== Pdzk1 (Na(+)/H(+) exchange regulatory cofactor NHE-RF3), Rattus norvegicus [Q9JJ40] ==

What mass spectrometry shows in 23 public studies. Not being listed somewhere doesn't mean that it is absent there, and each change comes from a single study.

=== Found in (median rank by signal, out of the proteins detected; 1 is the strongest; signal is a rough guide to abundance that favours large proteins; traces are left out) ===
• urine [no. 53 of 1900 (1 study)]
• kidney [no. 110 of 4000 (6 studies, 67 to 180)]
• kidney tubules [no. 190 of 5900 (1 study)]
• glomerulus [no. 350 of 6200 (1 study)]
• liver [no. 760 of 3300 (13 studies, middle half 670 to 1100)]
• primary hepatocytes [no. 1400 of 2200 (1 study)]
• right ventricle [no. 2200 of 5300 (1 study)]
• testis [no. 2900 of 5600 (1 study)]
• heart primordium [no. 3400 of 7200 (1 study)]

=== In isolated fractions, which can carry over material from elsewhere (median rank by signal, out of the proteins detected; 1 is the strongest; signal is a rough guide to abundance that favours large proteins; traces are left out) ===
• outer renal cortex, depleted of abundant proteins [no. 29 of 1500 (1 study)]
• juxtamedullary renal cortex, depleted of abundant proteins [no. 29 of 1500 (1 study)]
• urine, extracellular vesicles [no. 45 of 410 (1 study)]
• liver, microsomes [no. 1200 of 5400 (1 study)]

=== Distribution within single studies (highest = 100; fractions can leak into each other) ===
• kidney 100, liver 10
• kidney 100, testis 9

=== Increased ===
• pork protein diet vs casein diet — liver of male Sprague-Dawley rats — 1.6-fold (n=10)

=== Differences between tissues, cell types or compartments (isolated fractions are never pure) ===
• brain vs liver — Rattus norvegicus — quantified only in liver (n=3)
• kidney vs liver — Rattus norvegicus — 7.7-fold higher (n=3)
• tubules vs glomeruli, after ex vivo perifusion — Rattus norvegicus — 2.7-fold higher (n=3)
• liver vs brain — Rattus norvegicus — quantified only in liver (n=8, technical repeats)
• lung vs kidney — Rattus norvegicus — quantified only in kidney (n=4)
• testis vs liver, both fresh frozen — Rattus norvegicus — quantified only in liver frozen (n=4)
• testis vs kidney — Rattus norvegicus — 10-fold lower (n=4)
• testis vs liver — Rattus norvegicus — quantified only in liver (n=3)